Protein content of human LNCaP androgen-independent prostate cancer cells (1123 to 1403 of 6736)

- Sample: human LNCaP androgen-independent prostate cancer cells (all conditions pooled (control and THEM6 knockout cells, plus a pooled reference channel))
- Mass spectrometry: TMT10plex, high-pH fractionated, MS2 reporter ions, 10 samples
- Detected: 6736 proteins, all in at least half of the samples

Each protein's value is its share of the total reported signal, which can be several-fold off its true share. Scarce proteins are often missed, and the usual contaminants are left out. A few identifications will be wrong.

- RNF20 – E3 ubiquitin-protein ligase BRE1A	0.014%
- RAB18 – Ras-related protein Rab-18	0.014%
- KDM3B – Lysine-specific demethylase 3B	0.013%
- MLEC – Malectin	0.013%
- MFAP1 – Microfibrillar-associated protein 1	0.013%
- CTR9 – RNA polymerase-associated protein CTR9 homolog	0.013%
- SON – Protein SON	0.013%
- RIF1 – Telomere-associated protein RIF1	0.013%
- DIMT1 – Dimethyladenosine transferase	0.013%
- FAM50A – Protein FAM50A	0.013%
- PRPF3 – U4/U6 small nuclear ribonucleoprotein Prp3	0.013%
- USP10 – Ubiquitin carboxyl-terminal hydrolase 10	0.013%
- ILKAP – Integrin-linked kinase-associated serine/threonine phosphatase 2C	0.013%
- PSMD7 – 26S proteasome non-ATPase regulatory subunit 7	0.013%
- NXF1 – Nuclear RNA export factor 1	0.013%
- CLTB – Clathrin light chain B	0.013%
- MOV10 – Helicase MOV-10	0.013%
- UBXN4 – UBX domain-containing protein 4	0.013%
- GBA1 – Lysosomal acid glucosylceramidase	0.013%
- FUBP3 – Far upstream element-binding protein 3	0.013%
- MYO18A – Unconventional myosin-XVIIIa	0.013%
- PCK2 – Phosphoenolpyruvate carboxykinase [GTP], mitochondrial	0.013%
- CROCC – Rootletin	0.013%
- USP39 – Ubiquitin carboxyl-terminal hydrolase 39	0.013%
- OGA – Protein O-GlcNAcase	0.013%
- SUPT6H – Transcription elongation factor SPT6	0.013%
- CD151 – CD151 antigen	0.013%
- SAFB2 – Scaffold attachment factor B2	0.013%
- MRPS26 – Small ribosomal subunit protein mS26	0.013%
- OCIAD1 – OCIA domain-containing protein 1	0.013%
- ASPH – Aspartyl/asparaginyl beta-hydroxylase	0.013%
- AFDN – Afadin	0.013%
- RPL37A – Large ribosomal subunit protein eL43	0.013%
- TMED4 – Transmembrane emp24 domain-containing protein 4	0.013%
- RPS20 – Small ribosomal subunit protein uS10	0.013%
- NSUN2 – RNA cytosine C(5)-methyltransferase NSUN2	0.013%
- GOLGA5 – Golgin subfamily A member 5	0.013%
- ATRX – Transcriptional regulator ATRX	0.013%
- GBF1 – Golgi-specific brefeldin A-resistance guanine nucleotide exchange factor 1	0.013%
- ZMYM4 – Zinc finger MYM-type protein 4	0.013%
- ASCC3 – Activating signal cointegrator 1 complex subunit 3	0.013%
- TPD52L2 – Tumor protein D54	0.013%
- PRPF31 – U4/U6 small nuclear ribonucleoprotein Prp31	0.013%
- DHX16 – Pre-mRNA-splicing factor ATP-dependent RNA helicase DHX16	0.013%
- NAT10 – RNA cytidine acetyltransferase	0.013%
- MRPS16 – Small ribosomal subunit protein bS16m	0.013%
- CHID1 – Chitinase domain-containing protein 1	0.013%
- ATOX1 – Copper transport protein ATOX1	0.013%
- ANKRD17 – Ankyrin repeat domain-containing protein 17	0.013%
- CORO7/PAM16 – Coronin-7	0.013%
- NPC2 – NPC intracellular cholesterol transporter 2	0.013%
- EIF2B1 – Translation initiation factor eIF2B subunit alpha	0.013%
- MANF – Mesencephalic astrocyte-derived neurotrophic factor	0.013%
- PTK2B – Protein-tyrosine kinase 2-beta	0.013%
- PRPSAP2 – Phosphoribosyl pyrophosphate synthase-associated protein 2	0.013%
- PNN – Pinin	0.013%
- U2AF2 – Splicing factor U2AF 65 kDa subunit	0.013%
- ACADSB – Short/branched chain specific acyl-CoA dehydrogenase, mitochondrial	0.013%
- PPFIA2 – Liprin-alpha-2	0.013%
- C11orf98 – Uncharacterized protein C11orf98	0.013%
- DDX18 – ATP-dependent RNA helicase DDX18	0.013%
- NEDD8 – Ubiquitin-like protein NEDD8	0.013%
- GTF2E2 – Transcription initiation factor IIE subunit beta	0.013%
- BMS1 – Ribosome biogenesis protein BMS1 homolog	0.013%
- GSTO1 – Glutathione S-transferase omega-1	0.013%
- CDK11B/CDK11A – Cyclin-dependent kinase 11B	0.013%
- LACTB2 – Endoribonuclease LACTB2	0.013%
- SOD2 – Superoxide dismutase [Mn], mitochondrial	0.013%
- RPL37 – Large ribosomal subunit protein eL37	0.013%
- MRTFB – Myocardin-related transcription factor B	0.013%
- NAXE – NAD(P)H-hydrate epimerase	0.013%
- MTAP – S-methyl-5'-thioadenosine phosphorylase	0.013%
- CCDC86 – Coiled-coil domain-containing protein 86	0.013%
- ARHGAP1 – Rho GTPase-activating protein 1	0.013%
- ATP6V1E1 – V-type proton ATPase subunit E 1	0.013%
- YKT6 – Synaptobrevin homolog YKT6	0.013%
- DBNL – Drebrin-like protein	0.013%
- CFL2 – Cofilin-2	0.013%
- PDLIM1 – PDZ and LIM domain protein 1	0.013%
- GRB2 – Growth factor receptor-bound protein 2	0.013%
- ADNP – Activity-dependent neuroprotector homeobox protein	0.013%
- ALDH2 – Aldehyde dehydrogenase, mitochondrial	0.013%
- USP15 – Ubiquitin carboxyl-terminal hydrolase 15	0.013%
- SNW1 – SNW domain-containing protein 1	0.013%
- CBS – Cystathionine beta-synthase	0.013%
- BUB3 – Mitotic checkpoint protein BUB3	0.013%
- HDAC1 – Histone deacetylase 1	0.013%
- NDUFB5 – NADH dehydrogenase [ubiquinone] 1 beta subcomplex subunit 5, mitochondrial	0.012%
- CD2AP – CD2-associated protein	0.012%
- SRSF4 – Serine/arginine-rich splicing factor 4	0.012%
- NDUFS1 – NADH-ubiquinone oxidoreductase 75 kDa subunit, mitochondrial	0.012%
- CUL1 – Cullin-1	0.012%
- NDUFV1 – NADH dehydrogenase [ubiquinone] flavoprotein 1, mitochondrial	0.012%
- EBNA1BP2 – Probable rRNA-processing protein EBP2	0.012%
- RPS26/RPS26P11 – Small ribosomal subunit protein eS26	0.012%
- BAIAP2 – BAR/IMD domain-containing adapter protein 2	0.012%
- IK – Protein Red	0.012%
- SNX3 – Sorting nexin-3	0.012%
- RBM6 – RNA-binding protein 6	0.012%
- EHD4 – EH domain-containing protein 4	0.012%
- RDX – Radixin	0.012%
- DNAJA2 – DnaJ homolog subfamily A member 2	0.012%
- PITPNA – Phosphatidylinositol transfer protein alpha isoform	0.012%
- PMVK – Phosphomevalonate kinase	0.012%
- ITPR3 – Inositol 1,4,5-trisphosphate-gated calcium channel ITPR3	0.012%
- NRDC – Nardilysin	0.012%
- CDK5RAP3 – CDK5 regulatory subunit-associated protein 3	0.012%
- VBP1 – Prefoldin subunit 3	0.012%
- RETSAT – All-trans-retinol 13,14-reductase	0.012%
- PIK3CD – Phosphatidylinositol 4,5-bisphosphate 3-kinase catalytic subunit delta isoform	0.012%
- SACM1L – Phosphatidylinositol-3-phosphatase SAC1	0.012%
- EDC4 – Enhancer of mRNA-decapping protein 4	0.012%
- SH3GLB2 – Endophilin-B2	0.012%
- MCMBP – Mini-chromosome maintenance complex-binding protein	0.012%
- SBDS – Ribosome maturation protein SBDS	0.012%
- PDPR – Pyruvate dehydrogenase phosphatase regulatory subunit, mitochondrial	0.012%
- PLS3 – Plastin-3	0.012%
- MARK2 – Serine/threonine-protein kinase MARK2	0.012%
- FAM136A – Protein FAM136A	0.012%
- CPD – Carboxypeptidase D	0.012%
- BIN1 – Myc box-dependent-interacting protein 1	0.012%
- GNL2 – Nucleolar GTP-binding protein 2	0.012%
- IPO5 – Importin-5	0.012%
- NEMF – Ribosome quality control complex subunit NEMF	0.012%
- MORC2 – ATPase MORC2	0.012%
- PIK3R1 – Phosphatidylinositol 3-kinase regulatory subunit alpha	0.012%
- RECQL – ATP-dependent DNA helicase Q1	0.012%
- CC2D1A – Coiled-coil and C2 domain-containing protein 1A	0.012%
- H2AC21 – Histone H2A type 2-B	0.012%
- XRN2 – 5'-3' exoribonuclease 2	0.012%
- TBCB – Tubulin-folding cofactor B	0.012%
- RPS12 – Small ribosomal subunit protein eS12	0.012%
- RSF1 – Remodeling and spacing factor 1	0.012%
- ENAH – Protein enabled homolog	0.012%
- DLAT – Dihydrolipoyllysine-residue acetyltransferase component of pyruvate dehydrogenase complex, mitochondrial	0.012%
- REEP5 – Receptor expression-enhancing protein 5	0.012%
- UBXN6 – UBX domain-containing protein 6	0.012%
- SSR1 – Translocon-associated protein subunit alpha	0.012%
- MRPS22 – Small ribosomal subunit protein mS22	0.012%
- CPSF1 – Cleavage and polyadenylation specificity factor subunit 1	0.012%
- CERS6 – Ceramide synthase 6	0.012%
- MRPS15 – Small ribosomal subunit protein uS15m	0.012%
- MDC1 – Mediator of DNA damage checkpoint protein 1	0.012%
- PKN1 – Serine/threonine-protein kinase N1	0.012%
- ATL3 – Atlastin-3	0.012%
- XAB2 – Pre-mRNA-splicing factor SYF1	0.012%
- VPS35 – Vacuolar protein sorting-associated protein 35	0.012%
- CTPS1 – CTP synthase 1	0.012%
- REXO2 – Oligoribonuclease, mitochondrial	0.012%
- GPS1 – COP9 signalosome complex subunit 1	0.012%
- UPF2 – Regulator of nonsense transcripts 2	0.012%
- MOGS – Mannosyl-oligosaccharide glucosidase	0.012%
- PLAA – Phospholipase A-2-activating protein	0.012%
- SMARCA2 – SWI/SNF-related matrix-associated actin-dependent regulator of chromatin subfamily A member 2	0.012%
- DNAJC9 – DnaJ homolog subfamily C member 9	0.012%
- HOOK1 – Protein Hook homolog 1	0.012%
- CLASP2 – CLIP-associating protein 2	0.012%
- MAP2K2 – Dual specificity mitogen-activated protein kinase kinase 2	0.012%
- OTUB1 – Ubiquitin thioesterase OTUB1	0.012%
- PYCR3 – Pyrroline-5-carboxylate reductase 3	0.012%
- ARPC4 – Actin-related protein 2/3 complex subunit 4	0.012%
- CDV3 – Protein CDV3 homolog	0.012%
- LGALS3BP – Galectin-3-binding protein	0.012%
- PURB – Transcriptional regulator protein Pur-beta	0.012%
- LIG1 – DNA ligase 1	0.012%
- CARS1 – Cysteine--tRNA ligase, cytoplasmic	0.012%
- ATP5IF1 – ATPase inhibitor, mitochondrial	0.012%
- ASS1 – Argininosuccinate synthase	0.012%
- ELAC2 – Zinc phosphodiesterase ELAC protein 2	0.011%
- ARGLU1 – Arginine and glutamate-rich protein 1	0.011%
- GRSF1 – G-rich sequence factor 1	0.011%
- LZIC – Protein LZIC	0.011%
- AIMP2 – Aminoacyl tRNA synthase complex-interacting multifunctional protein 2	0.011%
- CAPNS1 – Calpain small subunit 1	0.011%
- STUB1 – E3 ubiquitin-protein ligase CHIP	0.011%
- COX5A – Cytochrome c oxidase subunit 5A, mitochondrial	0.011%
- EGFR – Epidermal growth factor receptor	0.011%
- SFXN3 – Sideroflexin-3	0.011%
- IQGAP3 – Ras GTPase-activating-like protein IQGAP3	0.011%
- RMDN3 – Regulator of microtubule dynamics protein 3	0.011%
- MYCBP – c-Myc-binding protein	0.011%
- UBE2I – SUMO-conjugating enzyme UBC9	0.011%
- PSMA5 – Proteasome subunit alpha type-5	0.011%
- ILVBL – 2-hydroxyacyl-CoA lyase 2	0.011%
- PPIG – Peptidyl-prolyl cis-trans isomerase G	0.011%
- NIF3L1 – NIF3-like protein 1	0.011%
- PPP6C – Serine/threonine-protein phosphatase 6 catalytic subunit	0.011%
- SMS – Spermine synthase	0.011%
- KPNA2 – Importin subunit alpha-1	0.011%
- APMAP – Adipocyte plasma membrane-associated protein	0.011%
- SRPRB – Signal recognition particle receptor subunit beta	0.011%
- LMAN1 – Protein ERGIC-53	0.011%
- UBE2D3 – Ubiquitin-conjugating enzyme E2 D3	0.011%
- PAF1 – RNA polymerase II-associated factor 1 homolog	0.011%
- RPAP3 – RNA polymerase II-associated protein 3	0.011%
- NDC80 – Kinetochore protein NDC80 homolog	0.011%
- PPAN – Suppressor of SWI4 1 homolog	0.011%
- RBM34 – RNA-binding protein 34	0.011%
- PICALM – Phosphatidylinositol-binding clathrin assembly protein	0.011%
- RAP1GDS1 – Rap1 GTPase-GDP dissociation stimulator 1	0.011%
- IVD – Isovaleryl-CoA dehydrogenase, mitochondrial	0.011%
- CORO1C – Coronin-1C	0.011%
- MDN1 – Midasin	0.011%
- MYH14 – Myosin-14	0.011%
- PPCS – Phosphopantothenate--cysteine ligase	0.011%
- AGL – Glycogen debranching enzyme	0.011%
- CCDC80 – Coiled-coil domain-containing protein 80	0.011%
- UTP6 – U3 small nucleolar RNA-associated protein 6 homolog	0.011%
- PEX19 – Peroxisomal biogenesis factor 19	0.011%
- STBD1 – Starch-binding domain-containing protein 1	0.011%
- MRPL2 – Large ribosomal subunit protein uL2m	0.011%
- SF3A2 – Splicing factor 3A subunit 2	0.011%
- HSD17B10 – 3-hydroxyacyl-CoA dehydrogenase type-2	0.011%
- PSMB6 – Proteasome subunit beta type-6	0.011%
- SEPTIN7 – Septin-7	0.011%
- CBX5 – Chromobox protein homolog 5	0.011%
- TAX1BP1 – Tax1-binding protein 1	0.011%
- WARS1 – Tryptophan--tRNA ligase, cytoplasmic	0.011%
- COPS7A – COP9 signalosome complex subunit 7a	0.011%
- ALDH7A1 – Alpha-aminoadipic semialdehyde dehydrogenase	0.011%
- SLC16A1 – Monocarboxylate transporter 1	0.011%
- GCC2 – GRIP and coiled-coil domain-containing protein 2	0.011%
- DHX29 – ATP-dependent RNA helicase DHX29	0.011%
- EMC1 – ER membrane protein complex subunit 1	0.011%
- MTOR – Serine/threonine-protein kinase mTOR	0.011%
- TXNL1 – Thioredoxin-like protein 1	0.011%
- ZRANB2 – Zinc finger Ran-binding domain-containing protein 2	0.011%
- NFKB1 – Nuclear factor NF-kappa-B p105 subunit	0.011%
- COX5B – Cytochrome c oxidase subunit 5B, mitochondrial	0.011%
- SUGP2 – SURP and G-patch domain-containing protein 2	0.011%
- RTF1 – RNA polymerase-associated protein RTF1 homolog	0.011%
- ATP13A1 – Endoplasmic reticulum transmembrane helix translocase	0.011%
- SH3PXD2B – SH3 and PX domain-containing protein 2B	0.011%
- PSPH – Phosphoserine phosphatase	0.011%
- ARPC5 – Actin-related protein 2/3 complex subunit 5	0.011%
- AHCTF1 – Protein ELYS	0.011%
- HEBP2 – Heme-binding protein 2	0.011%
- MRPL46 – Large ribosomal subunit protein mL46	0.011%
- SEPTIN2 – Septin-2	0.011%
- VIM – Vimentin	0.011%
- SDF4 – 45 kDa calcium-binding protein	0.011%
- NUP50 – Nuclear pore complex protein Nup50	0.011%
- EMD – Emerin	0.011%
- VPS4A – Vacuolar protein sorting-associated protein 4A	0.011%
- KIF4A – Chromosome-associated kinesin KIF4A	0.011%
- RCOR3 – REST corepressor 3	0.011%
- RAE1 – mRNA export factor RAE1	0.011%
- RBM10 – RNA-binding protein 10	0.011%
- CPSF6 – Cleavage and polyadenylation specificity factor subunit 6	0.011%
- PRRC2B – Protein PRRC2B	0.011%
- TPP2 – Tripeptidyl-peptidase 2	0.011%
- ABCD3 – ATP-binding cassette sub-family D member 3	0.011%
- ZPR1 – Zinc finger protein ZPR1	0.011%
- ASH2L – Set1/Ash2 histone methyltransferase complex subunit ASH2	0.011%
- TBL2 – Transducin beta-like protein 2	0.011%
- GCLC – Glutamate--cysteine ligase catalytic subunit	0.011%
- HM13 – Signal peptide peptidase	0.011%
- DNAJC7 – DnaJ homolog subfamily C member 7	0.011%
- COPE – Coatomer subunit epsilon	0.011%
- ARID1A – AT-rich interactive domain-containing protein 1A	0.011%
- RBM27 – RNA-binding protein 27	0.011%
- DARS2 – Aspartate--tRNA ligase, mitochondrial	0.011%
- TSNAX – Translin-associated protein X	0.011%
- ETFDH – Electron transfer flavoprotein-ubiquinone oxidoreductase, mitochondrial	0.011%
- MRPL9 – Large ribosomal subunit protein bL9m	0.011%
- MAGEE1 – Melanoma-associated antigen E1	0.011%
- ABCF1 – ATP-binding cassette sub-family F member 1	0.01%
- PDLIM5 – PDZ and LIM domain protein 5	0.01%
- PRDX4 – Peroxiredoxin-4	0.01%
- PSMD14 – 26S proteasome non-ATPase regulatory subunit 14	0.01%
- NDUFV3 – NADH dehydrogenase [ubiquinone] flavoprotein 3, mitochondrial	0.01%
- EPS15L1 – Epidermal growth factor receptor substrate 15-like 1	0.01%
- NT5DC1 – 5'-nucleotidase domain-containing protein 1	0.01%
- CFDP1 – Craniofacial development protein 1	0.01%
- AARS2 – Alanine--tRNA ligase, mitochondrial	0.01%
- CLPB – Mitochondrial disaggregase	0.01%
- COLGALT1 – Procollagen galactosyltransferase 1	0.01%
- GSN – Gelsolin	0.01%
- ZC3H14 – Zinc finger CCCH domain-containing protein 14	0.01%
- CAPZA2 – F-actin-capping protein subunit alpha-2	0.01%
- DECR1 – 2,4-dienoyl-CoA reductase [(3E)-enoyl-CoA-producing], mitochondrial	0.01%